PF3D7_1110100 – C2 domain-containing protein in Plasmodium falciparum

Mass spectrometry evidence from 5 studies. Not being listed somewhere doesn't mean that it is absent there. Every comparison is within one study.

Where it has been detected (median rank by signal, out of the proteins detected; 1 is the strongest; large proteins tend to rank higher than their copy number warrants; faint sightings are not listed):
gametocytes | rank 1400 of 4300 (1 study)
cultured cells (Plasmodium falciparum with Homo sapiens) | rank 1100 of 2500 (1 study)
cultured cells | rank 1900 of 3800 (2 studies)
asexual blood stage (Plasmodium falciparum with Homo sapiens) | rank 3600 of 5900 (1 study)

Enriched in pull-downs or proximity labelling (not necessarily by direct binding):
streptavidin pull-downs from Plasmodium falciparum 3D7 blood-stage parasites expressing 2xFKBP-PfVAP and FRB-miniTurbo; rapalog-induced miniTurbo recruitment to PfVAP vs no rapalog: 3.3× (n=3)